Histamine N-methyltransferase (HNMT) in Equus caballus

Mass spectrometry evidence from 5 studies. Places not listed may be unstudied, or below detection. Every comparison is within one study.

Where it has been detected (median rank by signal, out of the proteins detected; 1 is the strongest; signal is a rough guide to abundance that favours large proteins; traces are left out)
  common digital extensor tendon [no. 520 of 3800 (1 study)]
  superficial digital flexor tendon [no. 650 of 4600 (1 study)]
  deep digital flexor tendon [no. 640 of 3900 (1 study)]
  synovial fluid [no. 300 of 670 (1 study)]
  right atrium [no. 1200 of 3900 (2 studies, 800 to 1600)]
  left atrium [no. 1300 of 3800 (2 studies, 880 to 1800)]
  left ventricle [no. 1700 of 3600 (2 studies, 960 to 2400)]
  right ventricle [no. 2000 of 4600 (1 study)]
  myofibroblasts [no. 1700 of 3200 (1 study)]